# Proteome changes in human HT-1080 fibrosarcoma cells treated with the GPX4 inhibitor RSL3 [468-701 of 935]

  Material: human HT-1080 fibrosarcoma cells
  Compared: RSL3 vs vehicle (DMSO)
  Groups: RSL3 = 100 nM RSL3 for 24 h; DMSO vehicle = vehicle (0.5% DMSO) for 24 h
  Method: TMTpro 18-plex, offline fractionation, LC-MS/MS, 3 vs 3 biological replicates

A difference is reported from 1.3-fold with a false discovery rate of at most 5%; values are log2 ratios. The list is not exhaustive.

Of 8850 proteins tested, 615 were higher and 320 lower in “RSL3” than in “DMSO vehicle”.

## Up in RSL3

| Gene | Protein id | Name | Log2 fold change | Replicates agreeing | q |
| --- | --- | --- | --- | --- | --- |
| NAT14 | Q8WUY8 | Probable N-acetyltransferase 14 | +0.6 | 3/3 | 0.01 |
| MAP2 | A0A669KB77 | Isoform of P11137, Microtubule-associated protein | +0.6 | 3/3 | 0.005 |
| PLOD2 | O00469 | Procollagen-lysine,2-oxoglutarate 5-dioxygenase 2 | +0.6 | 3/3 | 0.005 |
| RELB | Q01201 | Transcription factor RelB | +0.6 | 3/3 | 0.004 |
| KCNK1 | O00180 | Potassium channel subfamily K member 1 | +0.6 | 3/3 | 0.01 |
| CYB5D2 | Q8WUJ1 | Neuferricin | +0.6 | 3/3 | 0.04 |
| SFXN5 | Q8TD22 | Sideroflexin-5 | +0.6 | 3/3 | 0.02 |
| TMEM132A | Q24JP5 | Transmembrane protein 132A | +0.6 | 3/3 | 0.04 |
| HSP90B1 | P14625 | Endoplasmin | +0.6 | 3/3 | 0.003 |
| ZDHHC14 | Q8IZN3 | Palmitoyltransferase ZDHHC14 | +0.6 | 3/3 | 0.02 |
| OXSM | Q9NWU1 | 3-oxoacyl-[acyl-carrier-protein] synthase, mitochondrial | +0.6 | 3/3 | 0.01 |
| ADAM23 | E7EWD3 | Isoform of O75077, ADAM metallopeptidase domain 23 | +0.6 | 3/3 | 0.04 |
| HSPE1 | P61604 | 10 kDa heat shock protein, mitochondrial | +0.6 | 3/3 | 0.03 |
| TMUB2 | Q71RG4 | Transmembrane and ubiquitin-like domain-containing protein 2 | +0.6 | 3/3 | 0.03 |
| TXNDC15 | Q96J42 | Thioredoxin domain-containing protein 15 | +0.6 | 3/3 | 0.009 |
| MBTPS1 | Q14703 | Membrane-bound transcription factor site-1 protease | +0.6 | 3/3 | 0.009 |
| TMCO1 | Q9UM00 | Calcium load-activated calcium channel | +0.6 | 3/3 | 0.003 |
| SCN1B | A0A6Q8PGS1 | Isoform of Q07699, Sodium voltage-gated channel beta subunit 1 | +0.6 | 3/3 | 0.02 |
| JAK1 | P23458 | Tyrosine-protein kinase JAK1 | +0.6 | 3/3 | 0.002 |
| RABAC1 | Q9UI14 | Prenylated Rab acceptor protein 1 | +0.6 | 3/3 | 0.04 |
| UNC5B | Q8IZJ1 | Netrin receptor UNC5B | +0.6 | 3/3 | 0.007 |
| PDE4DIP | A0A8Q3WM32 | Isoform of Q5VU43, Phosphodiesterase 4D interacting protein | +0.6 | 3/3 | 0.03 |
| COL4A1 | P02462 | Collagen alpha-1(IV) chain | +0.6 | 3/3 | 0.02 |
| TBXAS1 | P24557 | Thromboxane-A synthase | +0.6 | 3/3 | 0.02 |
| KIRREL1 | Q96J84 | Kin of IRRE-like protein 1 | +0.6 | 3/3 | 0.002 |
| CHMP1B | Q7LBR1 | Charged multivesicular body protein 1b | +0.6 | 3/3 | 0.01 |
| NCAM1 | P13591 | Neural cell adhesion molecule 1 | +0.6 | 3/3 | 0.002 |
| CALR | P27797 | Calreticulin | +0.6 | 3/3 | 0.003 |
| ADCK5 | Q3MIX3 | Uncharacterized aarF domain-containing protein kinase 5 | +0.6 | 3/3 | 0.02 |
| LIFR | P42702 | Leukemia inhibitory factor receptor | +0.5 | 3/3 | 0.02 |
| MFGE8 | Q08431 | Lactadherin | +0.5 | 3/3 | 0.003 |
| SEL1L | Q9UBV2 | Protein sel-1 homolog 1 | +0.5 | 3/3 | 0.002 |
| COL4A2 | P08572 | Collagen alpha-2(IV) chain | +0.5 | 3/3 | 0.01 |
| TTYH3 | Q9C0H2 | Protein tweety homolog 3 | +0.5 | 3/3 | 0.05 |
| MME | P08473 | Neprilysin | +0.5 | 3/3 | 0.002 |
| RUFY3 | Q7L099 | Protein RUFY3 | +0.5 | 3/3 | 0.006 |
| PCNX1 | Q96RV3 | Pecanex-like protein 1 | +0.5 | 3/3 | 0.02 |
| P4HTM | Q9NXG6 | Transmembrane prolyl 4-hydroxylase | +0.5 | 3/3 | 0.02 |
| MBOAT7 | Q96N66 | Membrane-bound acylglycerophosphatidylinositol O-acyltransferase MBOAT7 | +0.5 | 3/3 | 0.004 |
| CAMKK1 | J3KPJ3 | Isoform of Q8N5S9, Calcium/calmodulin dependent protein kinase kinase 1 | +0.5 | 3/3 | 0.007 |
| ASS1 | P00966 | Argininosuccinate synthase | +0.5 | 3/3 | 0.02 |
| COQ5 | Q5HYK3 | 2-methoxy-6-polyprenyl-1,4-benzoquinol methylase, mitochondrial | +0.5 | 3/3 | 0.005 |
| TMEM143 | Q96AN5 | Transmembrane protein 143 | +0.5 | 3/3 | 0.01 |
| PTPRK | Q15262 | Receptor-type tyrosine-protein phosphatase kappa | +0.5 | 3/3 | 0.002 |
| ARL5B | Q96KC2 | ADP-ribosylation factor-like protein 5B | +0.5 | 3/3 | 0.03 |
| IL6ST | P40189 | Interleukin-6 receptor subunit beta | +0.5 | 3/3 | 0.002 |
| BMPR2 | Q13873 | Bone morphogenetic protein receptor type-2 | +0.5 | 3/3 | 0.003 |
| EDEM1 | Q92611 | ER degradation-enhancing alpha-mannosidase-like protein 1 | +0.5 | 3/3 | 0.006 |
| COX6C | P09669 | Cytochrome c oxidase subunit 6C | +0.5 | 3/3 | 0.005 |
| ATP5PD | O75947 | ATP synthase peripheral stalk subunit d, mitochondrial | +0.5 | 3/3 | 0.01 |
| HSPD1 | P10809 | 60 kDa heat shock protein, mitochondrial | +0.5 | 3/3 | 0.003 |
| TMED2 | Q15363 | Transmembrane emp24 domain-containing protein 2 | +0.5 | 3/3 | 0.008 |
| CST3 | P01034 | Cystatin-C | +0.5 | 3/3 | 0.003 |
| PLAAT3 | P53816 | Phospholipase A and acyltransferase 3 | +0.5 | 3/3 | 0.01 |
| NDUFB4 | O95168 | NADH dehydrogenase [ubiquinone] 1 beta subcomplex subunit 4 | +0.5 | 3/3 | 0.008 |
| HSDL1 | Q3SXM5 | Inactive hydroxysteroid dehydrogenase-like protein 1 | +0.5 | 3/3 | 0.003 |
| BRI3BP | A0A5F9ZHY7 | Isoform of Q8WY22, BRI3 binding protein | +0.5 | 3/3 | 0.02 |
| PDK1 | Q15118 | [Pyruvate dehydrogenase (acetyl-transferring)] kinase isozyme 1, mitochondrial | +0.5 | 3/3 | 0.01 |
| GOLGA7 | A0A8Q3WLM5 | Isoform of Q7Z5G4, Golgin A7 | +0.5 | 3/3 | 0.004 |
| ABCB8 | Q9NUT2 | Mitochondrial potassium channel ATP-binding subunit | +0.5 | 3/3 | 0.002 |
| KIAA2013 | Q8IYS2 | Uncharacterized protein KIAA2013 | +0.5 | 3/3 | 0.006 |
| RNF24 | Q9Y225 | RING finger protein 24 | +0.5 | 3/3 | 0.02 |
| ASAP3 | Q8TDY4 | Arf-GAP with SH3 domain, ANK repeat and PH domain-containing protein 3 | +0.5 | 3/3 | 0.02 |
| MARCHF6 | O60337 | E3 ubiquitin-protein ligase MARCHF6 | +0.5 | 3/3 | 0.002 |
| UST | Q9Y2C2 | Uronyl 2-sulfotransferase | +0.5 | 3/3 | 0.02 |
| SLC41A2 | Q96JW4 | Solute carrier family 41 member 2 | +0.5 | 3/3 | 0.03 |
| CD82 | P27701 | CD82 antigen | +0.5 | 3/3 | 0.03 |
| NDUFB9 | Q9Y6M9 | NADH dehydrogenase [ubiquinone] 1 beta subcomplex subunit 9 | +0.5 | 3/3 | 0.02 |
| PIR | O00625 | Pirin | +0.5 | 3/3 | 0.01 |
| LRPAP1 | P30533 | Alpha-2-macroglobulin receptor-associated protein | +0.5 | 3/3 | 0.004 |
| TMEM41B | Q5BJD5 | Transmembrane protein 41B | +0.5 | 3/3 | 0.003 |
| EPHB1 | A0A3B3IRY8 | Isoform of P54762, receptor protein-tyrosine kinase | +0.5 | 3/3 | 0.006 |
| ERO1B | Q86YB8 | ERO1-like protein beta | +0.5 | 3/3 | 0.007 |
| ANXA7 | P20073 | Annexin A7 | +0.5 | 3/3 | 0.004 |
| RNASEL | Q05823 | 2-5A-dependent ribonuclease | +0.5 | 3/3 | 0.005 |
| ANTXR1 | Q9H6X2 | Anthrax toxin receptor 1 | +0.5 | 3/3 | 0.003 |
| MGST1 | P10620 | Microsomal glutathione S-transferase 1 | +0.5 | 3/3 | 0.003 |
| TMX3 | Q96JJ7 | Protein disulfide-isomerase TMX3 | +0.5 | 3/3 | 0.005 |
| ERLEC1 | Q96DZ1 | Endoplasmic reticulum lectin 1 | +0.5 | 3/3 | 0.003 |
| IL13RA1 | P78552 | Interleukin-13 receptor subunit alpha-1 | +0.5 | 3/3 | 0.004 |
| BACE1 | P56817 | Beta-secretase 1 | +0.5 | 3/3 | 0.008 |
| FAT1 | Q14517 | Protocadherin Fat 1 | +0.5 | 3/3 | 0.006 |
| VANGL1 | Q8TAA9 | Vang-like protein 1 | +0.5 | 3/3 | 0.003 |
| TGFBR1 | P36897 | TGF-beta receptor type-1 | +0.5 | 3/3 | 0.003 |
| POR | P16435 | NADPH--cytochrome P450 reductase | +0.5 | 3/3 | 0.01 |
| FKRP | Q9H9S5 | Ribitol 5-phosphate transferase FKRP | +0.5 | 3/3 | 0.002 |
| CPE | P16870 | Carboxypeptidase E | +0.5 | 3/3 | 0.01 |
| NOMO1 | A0A0G2JN29 | Isoform of Q15155, Nodal modulator 1 | +0.5 | 3/3 | 0.005 |
| FOSL2 | P15408 | Fos-related antigen 2 | +0.5 | 3/3 | 0.005 |
| CLMP | Q9H6B4 | CXADR-like membrane protein | +0.5 | 3/3 | 0.008 |
| PHB2 | Q99623 | Prohibitin-2 | +0.5 | 3/3 | 0.004 |
| AGRN | O00468 | Agrin | +0.5 | 3/3 | 0.003 |
| MCUR1 | Q96AQ8 | Mitochondrial calcium uniporter regulator 1 | +0.5 | 3/3 | 0.002 |
| NUCB1 | Q02818 | Nucleobindin-1 | +0.5 | 3/3 | 0.003 |
| PAPPA2 | Q9BXP8 | Pappalysin-2 | +0.5 | 3/3 | 0.03 |
| MPDU1 | O75352 | Mannose-P-dolichol utilization defect 1 protein | +0.5 | 3/3 | 0.006 |
| PGRMC1 | O00264 | Membrane-associated progesterone receptor component 1 | +0.5 | 3/3 | 0.01 |
| NPTXR | A0A1X7SBT7 | Isoform of O95502, Neuronal pentraxin receptor | +0.5 | 3/3 | 0.01 |
| C11orf24 | Q96F05 | Uncharacterized protein C11orf24 | +0.5 | 3/3 | 0.03 |
| CANX | P27824 | Calnexin | +0.5 | 3/3 | 0.01 |
| DNAJC3 | Q13217 | DnaJ homolog subfamily C member 3 | +0.5 | 3/3 | 0.009 |
| SEC11C | Q9BY50 | Signal peptidase complex catalytic subunit SEC11C | +0.5 | 3/3 | 0.009 |
| PGRMC2 | O15173 | Membrane-associated progesterone receptor component 2 | +0.5 | 3/3 | 0.006 |
| CDS2 | O95674 | Phosphatidate cytidylyltransferase 2 | +0.5 | 3/3 | 0.005 |
| JUNB | P17275 | Transcription factor JunB | +0.5 | 3/3 | 0.005 |
| MTFP1 | Q9UDX5 | Mitochondrial fission process protein 1 | +0.5 | 3/3 | 0.002 |
| MGST3 | Q5VV89 | Isoform of O14880, Microsomal glutathione S-transferase 3 | +0.5 | 3/3 | 0.009 |
| IRF2 | K4DIA4 | Isoform of P14316, Interferon regulatory factor 2 | +0.5 | 3/3 | 0.009 |
| COA3 | Q9Y2R0 | Cytochrome c oxidase assembly factor 3 homolog, mitochondrial | +0.5 | 3/3 | 0.003 |
| PWWP2B | Q6NUJ5 | PWWP domain-containing protein 2B | +0.5 | 3/3 | 0.04 |
| SUMF1 | Q8NBK3 | Formylglycine-generating enzyme | +0.5 | 3/3 | 0.003 |
| ENO2 | P09104 | Gamma-enolase | +0.5 | 3/3 | 0.006 |
| TMEM164 | Q5U3C3 | Transmembrane protein 164 | +0.5 | 3/3 | 0.004 |
| FOXRED2 | Q8IWF2 | FAD-dependent oxidoreductase domain-containing protein 2 | +0.5 | 3/3 | 0.01 |
| SIGLEC15 | Q6ZMC9 | Sialic acid-binding Ig-like lectin 15 | +0.5 | 3/3 | 0.02 |
| ECH1 | Q13011 | Delta(3,5)-Delta(2,4)-dienoyl-CoA isomerase, mitochondrial | +0.5 | 3/3 | 0.02 |
| LPCAT1 | Q8NF37 | Lysophosphatidylcholine acyltransferase 1 | +0.5 | 3/3 | 0.01 |
| TMEM97 | Q5BJF2 | Sigma intracellular receptor 2 | +0.5 | 3/3 | 0.006 |
| OAF | Q86UD1 | Out at first protein homolog | +0.5 | 3/3 | 0.04 |
| VDAC1 | P21796 | Non-selective voltage-gated ion channel VDAC1 | +0.5 | 3/3 | 0.004 |
| H2AC18 | Q6FI13 | Histone H2A type 2-A | +0.5 | 3/3 | 0.03 |
| TXNDC5 | Q8NBS9 | Thioredoxin domain-containing protein 5 | +0.5 | 3/3 | 0.008 |
| SAYSD1 | Q9NPB0 | SAYSvFN domain-containing protein 1 | +0.5 | 3/3 | 0.03 |
| CNNM2 | Q9H8M5 | Metal transporter CNNM2 | +0.5 | 3/3 | 0.01 |
| HIGD2A | Q9BW72 | HIG1 domain family member 2A, mitochondrial | +0.5 | 3/3 | 0.01 |
| ARG2 | P78540 | Arginase-2, mitochondrial | +0.5 | 3/3 | 0.01 |
| FAM171B | Q6P995 | Protein FAM171B | +0.5 | 3/3 | 0.007 |
| CHIC2 | Q9UKJ5 | Cysteine-rich hydrophobic domain-containing protein 2 | +0.5 | 3/3 | 0.009 |
| TUBA8 | V9GZ17 | Isoform of Q9NY65, Tubulin alpha 8 | +0.5 | 3/3 | 0.007 |
| ITM2B | Q9Y287 | Integral membrane protein 2B | +0.5 | 3/3 | 0.002 |
| SLC35F6 | Q8N357 | Solute carrier family 35 member F6 | +0.5 | 3/3 | 0.006 |
| APMAP | Q9HDC9 | Adipocyte plasma membrane-associated protein | +0.5 | 3/3 | 0.003 |
| PTPRA | P18433 | Receptor-type tyrosine-protein phosphatase alpha | +0.5 | 3/3 | 0.02 |
| CARD19 | Q96LW7 | Caspase recruitment domain-containing protein 19 | +0.5 | 3/3 | 0.002 |
| MAN1A2 | O60476 | Mannosyl-oligosaccharide 1,2-alpha-mannosidase IB | +0.5 | 3/3 | 0.005 |
| ATF6B | Q99941 | Cyclic AMP-dependent transcription factor ATF-6 beta | +0.5 | 3/3 | 0.006 |
| EMC6 | Q9BV81 | ER membrane protein complex subunit 6 | +0.5 | 3/3 | 0.01 |
| SSR4 | P51571 | Translocon-associated protein subunit delta | +0.5 | 3/3 | 0.004 |
| ERMP1 | Q7Z2K6 | Endoplasmic reticulum metallopeptidase 1 | +0.5 | 3/3 | 0.01 |
| TMEM67 | H0YB69 | Isoform of Q5HYA8, Transmembrane protein 67 | +0.5 | 3/3 | 0.009 |
| ITGA5 | P08648 | Integrin alpha-5 | +0.5 | 3/3 | 0.003 |
| KDM4C | Q9H3R0 | Lysine-specific demethylase 4C | +0.5 | 3/3 | 0.02 |
| TMED10 | P49755 | Transmembrane emp24 domain-containing protein 10 | +0.5 | 3/3 | 0.003 |
| CKAP4 | Q07065 | Cytoskeleton-associated protein 4 | +0.5 | 3/3 | 0.004 |
| GLIS3 | Q8NEA6 | Zinc finger protein GLIS3 | +0.5 | 3/3 | 0.02 |
| FKBP2 | A0A494C1N0 | Isoform of P26885, peptidylprolyl isomerase | +0.5 | 3/3 | 0.01 |
| ITGA10 | O75578 | Integrin alpha-10 | +0.5 | 3/3 | 0.004 |

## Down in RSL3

| Gene name | Protein id | Protein | Log2 fold change | Replicates agreeing | q |
| --- | --- | --- | --- | --- | --- |
| RRP15 | Q9Y3B9 | RRP15-like protein | -0.4 | 3/3 | 0.03 |
| TCF12 | Q99081 | Transcription factor 12 | -0.4 | 3/3 | 0.01 |
| NHERF1 | O14745 | Na(+)/H(+) exchange regulatory cofactor NHE-RF1 | -0.4 | 3/3 | 0.005 |
| ZCCHC9 | Q8N567 | Zinc finger CCHC domain-containing protein 9 | -0.4 | 3/3 | 0.02 |
| BLTP3A | Q6BDS2 | Bridge-like lipid transfer protein family member 3A | -0.4 | 3/3 | 0.006 |
| DLC1 | Q96QB1 | Rho GTPase-activating protein 7 | -0.4 | 3/3 | 0.03 |
| ARHGEF28 | Q8N1W1 | Rho guanine nucleotide exchange factor 28 | -0.4 | 3/3 | 0.005 |
| MINDY2 | Q8NBR6 | Ubiquitin carboxyl-terminal hydrolase MINDY-2 | -0.4 | 3/3 | 0.03 |
| WARS1 | P23381 | Tryptophan--tRNA ligase, cytoplasmic | -0.4 | 3/3 | 0.03 |
| PDLIM2 | Q96JY6 | PDZ and LIM domain protein 2 | -0.4 | 3/3 | 0.01 |
| TMEM50A | O95807 | Transmembrane protein 50A | -0.4 | 3/3 | 0.01 |
| SCAMP2 | O15127 | Secretory carrier-associated membrane protein 2 | -0.4 | 3/3 | 0.05 |
| KPNA2 | P52292 | Importin subunit alpha-1 | -0.4 | 3/3 | 0.007 |
| NMT2 | O60551 | Glycylpeptide N-tetradecanoyltransferase 2 | -0.4 | 3/3 | 0.04 |
| RELL1 | Q8IUW5 | RELT-like protein 1 | -0.4 | 3/3 | 0.04 |
| NEFL | P07196 | Neurofilament light polypeptide | -0.4 | 3/3 | 0.01 |
| RAD54L | Q92698 | DNA repair and recombination protein RAD54-like | -0.4 | 3/3 | 0.03 |
| TGFBRAP1 | Q8WUH2 | Transforming growth factor-beta receptor-associated protein 1 | -0.4 | 3/3 | 0.006 |
| METAP2 | P50579 | Methionine aminopeptidase 2 | -0.4 | 3/3 | 0.04 |
| PRPF18 | Q99633 | Pre-mRNA-splicing factor 18 | -0.4 | 3/3 | 0.01 |
| CTNNAL1 | Q9UBT7 | Alpha-catulin | -0.4 | 3/3 | 0.006 |
| SDCCAG8 | Q86SQ7 | Serologically defined colon cancer antigen 8 | -0.4 | 3/3 | 0.02 |
| RCHY1 | Q96PM5 | RING finger and CHY zinc finger domain-containing protein 1 | -0.4 | 3/3 | 0.01 |
| DNMT1 | P26358 | DNA (cytosine-5)-methyltransferase 1 | -0.4 | 3/3 | 0.007 |
| TTC31 | Q49AM3 | Tetratricopeptide repeat protein 31 | -0.4 | 3/3 | 0.008 |
| PXN | A0A1B0GTU4 | Isoform of P49023, Paxillin | -0.4 | 3/3 | 0.02 |
| METTL5 | Q9NRN9 | rRNA N(6)-adenosine-methyltransferase METTL5 | -0.4 | 3/3 | 0.01 |
| DENR | O43583 | Density-regulated protein | -0.4 | 3/3 | 0.05 |
| SASS6 | Q6UVJ0 | Spindle assembly abnormal protein 6 homolog | -0.4 | 3/3 | 0.04 |
| CEP192 | Q8TEP8 | Centrosomal protein of 192 kDa | -0.4 | 3/3 | 0.005 |
| SLF2 | Q8IX21 | SMC5-SMC6 complex localization factor protein 2 | -0.4 | 3/3 | 0.02 |
| ETS1 | P14921 | Protein C-ets-1 | -0.4 | 3/3 | 0.01 |
| MUTYH | Q9UIF7 | Adenine DNA glycosylase | -0.4 | 3/3 | 0.03 |
| RAI14 | Q9P0K7 | Ankycorbin | -0.4 | 3/3 | 0.007 |
| TUT1 | Q9H6E5 | Speckle targeted PIP5K1A-regulated poly(A) polymerase | -0.4 | 3/3 | 0.02 |
| WDFY2 | Q96P53 | WD repeat and FYVE domain-containing protein 2 | -0.4 | 3/3 | 0.03 |
| TWIST2 | Q8WVJ9 | Twist-related protein 2 | -0.4 | 3/3 | 0.02 |
| C11orf68 | Q9H3H3 | UPF0696 protein C11orf68 | -0.4 | 3/3 | 0.01 |
| POLD1 | M0R2B7 | Isoform of P28340, DNA polymerase | -0.4 | 3/3 | 0.006 |
| SPRED2 | Q7Z698 | Sprouty-related, EVH1 domain-containing protein 2 | -0.4 | 3/3 | 0.02 |
| SNX12 | A0A087X0R6 | Isoform of Q9UMY4, Sorting nexin 12 | -0.4 | 3/3 | 0.009 |
| IFRD2 | Q12894 | Interferon-related developmental regulator 2 | -0.4 | 3/3 | 0.02 |
| DEF6 | Q9H4E7 | Differentially expressed in FDCP 6 homolog | -0.4 | 3/3 | 0.005 |
| ARHGAP18 | Q8N392 | Rho GTPase-activating protein 18 | -0.4 | 3/3 | 0.02 |
| MIS18A | Q9NYP9 | Protein Mis18-alpha | -0.4 | 3/3 | 0.02 |
| PPP1R21 | Q6ZMI0 | Protein phosphatase 1 regulatory subunit 21 | -0.4 | 3/3 | 0.005 |
| TIAM1 | Q13009 | Rho guanine nucleotide exchange factor TIAM1 | -0.4 | 3/3 | 0.04 |
| IKBKG | Q9Y6K9 | NF-kappa-B essential modulator | -0.4 | 3/3 | 0.02 |
| CNN3 | Q15417 | Calponin-3 | -0.4 | 3/3 | 0.01 |
| NOB1 | Q9ULX3 | RNA-binding protein NOB1 | -0.4 | 3/3 | 0.01 |
| IMPACT | A0A3B3ITH3 | Isoform of Q9P2X3, Protein IMPACT | -0.4 | 3/3 | 0.03 |
| LCP1 | P13796 | Plastin-2 | -0.4 | 3/3 | 0.04 |
| ZNHIT6 | Q9NWK9 | Box C/D snoRNA protein 1 | -0.4 | 3/3 | 0.007 |
| CDK6 | Q00534 | Cyclin-dependent kinase 6 | -0.4 | 3/3 | 0.004 |
| FSAF1 | Q8NDD1 | 40S small subunit processome assembly factor 1 | -0.4 | 3/3 | 0.009 |
| CREBRF | Q8IUR6 | CREB3 regulatory factor | -0.4 | 3/3 | 0.02 |
| RNF114 | Q9Y508 | E3 ubiquitin-protein ligase RNF114 | -0.4 | 3/3 | 0.02 |
| PPT1 | A0A286YFF7 | Isoform of P50897, Palmitoyl-protein thioesterase 1 | -0.4 | 3/3 | 0.005 |
| FANCI | A0A6Q8PH09 | Isoform of Q9NVI1, FA complementation group I | -0.4 | 3/3 | 0.005 |
| RIOK2 | Q9BVS4 | Serine/threonine-protein kinase RIO2 | -0.4 | 3/3 | 0.02 |
| ARPC5L | Q9BPX5 | Actin-related protein 2/3 complex subunit 5-like protein | -0.4 | 3/3 | 0.01 |
| KIF20B | Q96Q89 | Kinesin-like protein KIF20B | -0.4 | 3/3 | 0.03 |
| CXorf38 | Q8TB03 | Uncharacterized protein CXorf38 | -0.4 | 3/3 | 0.03 |
| MRFAP1 | Q9Y605 | MORF4 family-associated protein 1 | -0.4 | 3/3 | 0.02 |
| RBMS2 | Q15434 | RNA-binding motif, single-stranded-interacting protein 2 | -0.4 | 3/3 | 0.006 |
| EFHD2 | Q96C19 | EF-hand domain-containing protein D2 | -0.4 | 3/3 | 0.04 |
| MPRIP | A0A494BZV2 | Isoform of Q6WCQ1, Myosin phosphatase Rho interacting protein | -0.4 | 3/3 | 0.01 |
| LAT2 | Q9GZY6 | Linker for activation of T-cells family member 2 | -0.4 | 3/3 | 0.03 |
| VAMP7 | P51809 | Vesicle-associated membrane protein 7 | -0.4 | 3/3 | 0.03 |
| PPP1R13L | Q8WUF5 | RelA-associated inhibitor | -0.4 | 3/3 | 0.01 |
| PLS1 | Q14651 | Plastin-1 | -0.4 | 3/3 | 0.02 |
| TTK | P33981 | Dual specificity protein kinase TTK | -0.4 | 3/3 | 0.02 |
| DIMT1 | A0A494C0G7 | Isoform of Q9UNQ2, rRNA adenine N(6)-methyltransferase | -0.4 | 3/3 | 0.01 |
| TK1 | P04183 | Thymidine kinase, cytosolic | -0.4 | 3/3 | 0.02 |
| PTPN22 | A0A0B4J1S7 | Isoform of Q9Y2R2, protein-tyrosine-phosphatase | -0.4 | 3/3 | 0.02 |
| CFAP298 | P57076 | Cilia- and flagella-associated protein 298 | -0.4 | 3/3 | 0.02 |
| BAIAP2L1 | Q9UHR4 | BAR/IMD domain-containing adapter protein 2-like 1 | -0.4 | 3/3 | 0.03 |
| NOP16 | Q9Y3C1 | Nucleolar protein 16 | -0.4 | 3/3 | 0.04 |
| GTPBP8 | Q8N3Z3 | GTP-binding protein 8 | -0.4 | 3/3 | 0.01 |
| ARPC4-TTLL3 | F8WCF6 | ARPC4-TTLL3 readthrough, Actin-related protein 2/3 complex subunit 4 | -0.4 | 3/3 | 0.02 |
| AURKA | O14965 | Aurora kinase A | -0.4 | 3/3 | 0.03 |
| NEK2 | P51955 | Serine/threonine-protein kinase Nek2 | -0.4 | 3/3 | 0.02 |
| CDK5RAP1 | Q96SZ6 | Mitochondrial tRNA methylthiotransferase CDK5RAP1 | -0.4 | 3/3 | 0.01 |
| MAD2L1 | Q13257 | Mitotic spindle assembly checkpoint protein MAD2A | -0.4 | 3/3 | 0.04 |
| SPOUT1 | Q5T280 | 28S rRNA (uridine-N(3))-methyltransferase | -0.4 | 3/3 | 0.005 |
| ARHGEF26 | Q96DR7 | Rho guanine nucleotide exchange factor 26 | -0.4 | 3/3 | 0.02 |
| FLNC | Q14315 | Filamin-C | -0.4 | 3/3 | 0.006 |